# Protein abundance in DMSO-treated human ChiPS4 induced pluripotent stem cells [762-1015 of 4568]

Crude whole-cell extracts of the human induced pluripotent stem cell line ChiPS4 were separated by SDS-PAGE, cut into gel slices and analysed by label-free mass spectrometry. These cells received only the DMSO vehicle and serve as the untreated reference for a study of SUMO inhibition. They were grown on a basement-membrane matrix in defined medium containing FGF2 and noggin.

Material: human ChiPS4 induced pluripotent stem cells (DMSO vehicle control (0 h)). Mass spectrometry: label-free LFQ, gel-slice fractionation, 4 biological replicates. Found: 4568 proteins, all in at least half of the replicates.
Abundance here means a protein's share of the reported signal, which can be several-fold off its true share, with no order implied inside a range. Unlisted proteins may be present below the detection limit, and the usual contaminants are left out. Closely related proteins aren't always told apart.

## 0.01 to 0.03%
gene name,protein name
ACADVL,"Very long-chain specific acyl-CoA dehydrogenase, mitochondrial"
ACO1,Cytoplasmic aconitate hydratase
ACTL6A,Actin-like protein 6A
ACTR1A,Alpha-centractin
ACTR2,Actin-related protein 2
ADAR,Double-stranded RNA-specific adenosine deaminase
AFDN,Afadin
AGL,Glycogen debranching enzyme
AK2,"Adenylate kinase 2, mitochondrial"
AK4,"Adenylate kinase 4, mitochondrial"
ALDH3A2,Aldehyde dehydrogenase family 3 member A2
ALPL,"Alkaline phosphatase, tissue-nonspecific isozyme"
ANP32B,Acidic leucine-rich nuclear phosphoprotein 32 family member B
AP1M2,AP-1 complex subunit mu-2
AP3D1,AP-3 complex subunit delta-1
APEH,Acylamino-acid-releasing enzyme
APRT,Adenine phosphoribosyltransferase
ARCN1,Coatomer subunit delta
ARFGEF1,Brefeldin A-inhibited guanine nucleotide-exchange protein 1
ARID3B,AT-rich interactive domain-containing protein 3B
ARPC4,Actin-related protein 2/3 complex subunit 4
ATP6V1B2,"V-type proton ATPase subunit B, brain isoform"
ATP6V1C1,V-type proton ATPase subunit C 1
BCLAF1,Bcl-2-associated transcription factor 1
BYSL,Bystin
BZW2,eIF5-mimic protein 1
CAPN1,Calpain-1 catalytic subunit
CAPZA2,F-actin-capping protein subunit alpha-2
CARHSP1,Calcium-regulated heat-stable protein 1
CBX3,Chromobox protein homolog 3
CDC5L,Cell division cycle 5-like protein
CGN,Cingulin
CGNL1,Cingulin-like protein 1
CHORDC1,Cysteine and histidine-rich domain-containing protein 1
CIAPIN1,Anamorsin
CLDN6,Claudin-6
CLINT1,Clathrin interactor 1
COPE,Coatomer subunit epsilon
COPG2,Coatomer subunit gamma-2
COPS2,COP9 signalosome complex subunit 2
COPS3,COP9 signalosome complex subunit 3
COPS4,COP9 signalosome complex subunit 4
COPZ1,Coatomer subunit zeta-1
CORO1C,Coronin-1C
COX4I1,"Cytochrome c oxidase subunit 4 isoform 1, mitochondrial"
CPSF1,Cleavage and polyadenylation specificity factor subunit 1
CRKL,Crk-like protein
CRMP1,Dihydropyrimidinase-related protein 1
CSNK2A2,Casein kinase II subunit alpha'
CSTB,Cystatin-B
CTH,Cystathionine gamma-lyase
CTNND1,Catenin delta-1
CTSC,Dipeptidyl peptidase 1
DCTN2,Dynactin subunit 2
DDX46,Probable ATP-dependent RNA helicase DDX46
DFFA,DNA fragmentation factor subunit alpha
DIAPH1,Protein diaphanous homolog 1
DLAT,"Dihydrolipoyllysine-residue acetyltransferase component of pyruvate dehydrogenase complex, mitochondrial"
DLD,"Dihydrolipoyl dehydrogenase, mitochondrial"
DLST,"Dihydrolipoyllysine-residue succinyltransferase component of 2-oxoglutarate dehydrogenase complex, mitochondrial"
DNAJC8,DnaJ homolog subfamily C member 8
DNM1L,Dynamin-1-like protein
DNM2,Dynamin-2
EDC4,Enhancer of mRNA-decapping protein 4
EEF1E1,Eukaryotic translation elongation factor 1 epsilon-1
EIF1,Eukaryotic translation initiation factor 1
EIF2A,Eukaryotic translation initiation factor 2A
EIF6,Eukaryotic translation initiation factor 6
ERLIN2,Erlin-2
ERP44,Endoplasmic reticulum resident protein 44
EWSR1,RNA-binding protein EWS
FDPS,Farnesyl pyrophosphate synthase
FERMT2,Fermitin family homolog 2
FLII,Protein flightless-1 homolog
FTH1,Ferritin heavy chain
FUBP3,Far upstream element-binding protein 3
GEMIN5,Gem-associated protein 5
GIGYF2,GRB10-interacting GYF protein 2
GJA1,Gap junction alpha-1 protein
GLOD4,Glyoxalase domain-containing protein 4
GMFB,Glia maturation factor beta
GNB2,Guanine nucleotide-binding protein G(I)/G(S)/G(T) subunit beta-2
GNL3,Guanine nucleotide-binding protein-like 3
GNPDA1,Glucosamine-6-phosphate deaminase 1
GTF3C1,General transcription factor 3C polypeptide 1
GTPBP4,GTP-binding protein 4
H1-1,Histone H1.1
H1-2,Histone H1.2
HACD3,Very-long-chain (3R)-3-hydroxyacyl-CoA dehydratase 3
HADH,"Hydroxyacyl-coenzyme A dehydrogenase, mitochondrial"
HARS1,"Histidine--tRNA ligase, cytoplasmic"
HAT1,Histone acetyltransferase type B catalytic subunit
HCFC1,Host cell factor 1
HDAC2,Histone deacetylase 2
HELLS,Lymphoid-specific helicase
HINT1,Adenosine 5'-monophosphoramidase HINT1
HMBS,Porphobilinogen deaminase
HMGB2,High mobility group protein B2
HSD17B12,Very-long-chain 3-oxoacyl-CoA reductase
HSPG2,Basement membrane-specific heparan sulfate proteoglycan core protein
IDH2,"Isocitrate dehydrogenase [NADP], mitochondrial"
IGF2BP2,Insulin-like growth factor 2 mRNA-binding protein 2
IGF2R,Cation-independent mannose-6-phosphate receptor
IPO4,Importin-4
IST1,IST1 homolog
KDM3B,Lysine-specific demethylase 3B
KIF1A,Kinesin-like protein KIF1A
KIF5B,Kinesin-1 heavy chain
L1RE1,LINE-1 retrotransposable element ORF1 protein
LAMP1,Lysosome-associated membrane glycoprotein 1
LMAN2,Vesicular integral-membrane protein VIP36
LONP1,"Lon protease homolog, mitochondrial"
LRP1,Prolow-density lipoprotein receptor-related protein 1
MAGOHB,Protein mago nashi homolog 2
MAP1S,Microtubule-associated protein 1S
MAPK1,Mitogen-activated protein kinase 1
MAT2B,Methionine adenosyltransferase 2 subunit beta
MDC1,Mediator of DNA damage checkpoint protein 1
MLEC,Malectin
MT-CO2,Cytochrome c oxidase subunit 2
MTAP,S-methyl-5'-thioadenosine phosphorylase
MTCH2,Mitochondrial carrier homolog 2
MYL12B,Myosin regulatory light chain 12B
MYO6,Unconventional myosin-VI
NDUFS1,"NADH-ubiquinone oxidoreductase 75 kDa subunit, mitochondrial"
NDUFS2,"NADH dehydrogenase [ubiquinone] iron-sulfur protein 2, mitochondrial"
NID1,Nidogen-1
NIFK,MKI67 FHA domain-interacting nucleolar phosphoprotein
NIPSNAP1,Protein NipSnap homolog 1
NOL6,Nucleolar protein 6
NOP2,28S rRNA (cytosine(4447)-C(5))-methyltransferase
NPM3,Nucleoplasmin-3
NSUN2,RNA cytosine C(5)-methyltransferase NSUN2
NUDT5,ADP-sugar pyrophosphatase
NUP133,Nuclear pore complex protein Nup133
NUP153,Nuclear pore complex protein Nup153
NUP160,Nuclear pore complex protein Nup160
NUP214,Nuclear pore complex protein Nup214
NXN,Nucleoredoxin
OCIAD1,OCIA domain-containing protein 1
OGA,Protein O-GlcNAcase
PAFAH1B2,Platelet-activating factor acetylhydrolase IB subunit alpha2
PAFAH1B3,Platelet-activating factor acetylhydrolase IB subunit alpha1
PAK1,Serine/threonine-protein kinase PAK 1
PCK2,"Phosphoenolpyruvate carboxykinase [GTP], mitochondrial"
PCMT1,Protein-L-isoaspartate(D-aspartate) O-methyltransferase
PDLIM5,PDZ and LIM domain protein 5
PDS5A,Sister chromatid cohesion protein PDS5 homolog A
PEPD,Xaa-Pro dipeptidase
PES1,Pescadillo homolog
PGAM5,"Serine/threonine-protein phosphatase PGAM5, mitochondrial"
PGLS,6-phosphogluconolactonase
PMPCA,Mitochondrial-processing peptidase subunit alpha
PMPCB,Mitochondrial-processing peptidase subunit beta
POLDIP3,Polymerase delta-interacting protein 3
POLR2B,DNA-directed RNA polymerase II subunit RPB2
POR,NADPH--cytochrome P450 reductase
POU5F1,"POU domain, class 5, transcription factor 1"
PPAT,Amidophosphoribosyltransferase
PPP1CC,Serine/threonine-protein phosphatase PP1-gamma catalytic subunit
PPP1R12A,Protein phosphatase 1 regulatory subunit 12A
PPP2CA/PPP2CB,Serine/threonine-protein phosphatase 2A catalytic subunit alpha isoform
PPP2R2A,Serine/threonine-protein phosphatase 2A 55 kDa regulatory subunit B alpha isoform
PREP,Prolyl endopeptidase
PRMT5,Protein arginine N-methyltransferase 5
PRPF40A,Pre-mRNA-processing factor 40 homolog A
PSMB4,Proteasome subunit beta type-4
PSMD4,26S proteasome non-ATPase regulatory subunit 4
PSME1,Proteasome activator complex subunit 1
PYGL,"Glycogen phosphorylase, liver form"
RAB10,Ras-related protein Rab-10
RAB5C,Ras-related protein Rab-5C
RAB6A,Ras-related protein Rab-6A
RAD50,DNA repair protein RAD50
RALY,RNA-binding protein Raly
RAP1B/RAP1A/RAP1BL,Ras-related protein Rap-1b
RBBP7,Histone-binding protein RBBP7
RBM25,RNA-binding protein 25
RBM39,RNA-binding protein 39
RBPMS,RNA-binding protein with multiple splicing
RCC1,Regulator of chromosome condensation
RCN1,Reticulocalbin-1
RFC4,Replication factor C subunit 4
RFC5,Replication factor C subunit 5
RPL18A,Large ribosomal subunit protein eL20
RPL29,Large ribosomal subunit protein eL29
RPL30,Large ribosomal subunit protein eL30
RPL34,Large ribosomal subunit protein eL34
RPL38,Large ribosomal subunit protein eL38
RRM2,Ribonucleoside-diphosphate reductase subunit M2
SAFB,Scaffold attachment factor B1
SAFB2,Scaffold attachment factor B2
SALL2,Sal-like protein 2
SAR1A,Small COPII coat GTPase SAR1A
SARS2,"Serine--tRNA ligase, mitochondrial"
SART3,"Spliceosome associated factor 3, U4/U6 recycling protein"
SCFD1,Sec1 family domain-containing protein 1
SCRIB,Protein scribble homolog
SCRN1,Secernin-1
SDHA,"Succinate dehydrogenase [ubiquinone] flavoprotein subunit, mitochondrial"
SEC23B,Protein transport protein Sec23B
SEC31A,Protein transport protein Sec31A
SEC61A1,Protein transport protein Sec61 subunit alpha isoform 1
SEPTIN11,Septin-11
SF1,Splicing factor 1
SLC16A1,Monocarboxylate transporter 1
SLC1A5,Neutral amino acid transporter B(0)
SLC25A11,Mitochondrial 2-oxoglutarate/malate carrier protein
SLC25A6,ADP/ATP translocase 3
SLC2A1,"Solute carrier family 2, facilitated glucose transporter member 1"
SLIRP,"SRA stem-loop-interacting RNA-binding protein, mitochondrial"
SNRNP40,U5 small nuclear ribonucleoprotein 40 kDa protein
SNRPE,Small nuclear ribonucleoprotein E
SNW1,SNW domain-containing protein 1
SNX2,Sorting nexin-2
SON,Protein SON
SPART,Spartin
SRM,Spermidine synthase
SRP68,Signal recognition particle subunit SRP68
SRP72,Signal recognition particle subunit SRP72
SRRM1,Serine/arginine repetitive matrix protein 1
STAU1,Double-stranded RNA-binding protein Staufen homolog 1
SUPT5H,Transcription elongation factor SPT5
SUPT6H,Transcription elongation factor SPT6
TBCB,Tubulin-folding cofactor B
TBCD,Tubulin-specific chaperone D
TCERG1,Transcription elongation regulator 1
TEX10,Testis-expressed protein 10
TIAL1,Nucleolysin TIAR
TIMM50,Mitochondrial import inner membrane translocase subunit TIM50
TMED10,Transmembrane emp24 domain-containing protein 10
TMX1,Thioredoxin-related transmembrane protein 1
TNPO3,Transportin-3
TOMM22,Mitochondrial import receptor subunit TOM22 homolog
TOMM70,Mitochondrial import receptor subunit TOM70
TPD52L2,Tumor protein D54
TPM1,Tropomyosin 1
TPT1,Translationally-controlled tumor protein
TTLL12,Tubulin--tyrosine ligase-like protein 12
TXNRD1,"Thioredoxin reductase 1, cytoplasmic"
U2SURP,U2 snRNP-associated SURP motif-containing protein
UBA2,SUMO-activating enzyme subunit 2
UBE2O,(E3-independent) E2 ubiquitin-conjugating enzyme
UBR5,E3 ubiquitin-protein ligase UBR5
UMPS,Uridine 5'-monophosphate synthase
USP10,Ubiquitin carboxyl-terminal hydrolase 10
VASP,Vasodilator-stimulated phosphoprotein
VDAC3,Non-selective voltage-gated ion channel VDAC3
VPS35,Vacuolar protein sorting-associated protein 35
VRK1,Serine/threonine-protein kinase VRK1
WDR12,Ribosome biogenesis protein WDR12
WDR18,WD repeat-containing protein 18
XPO7,Exportin-7
YTHDF2,YTH domain-containing family protein 2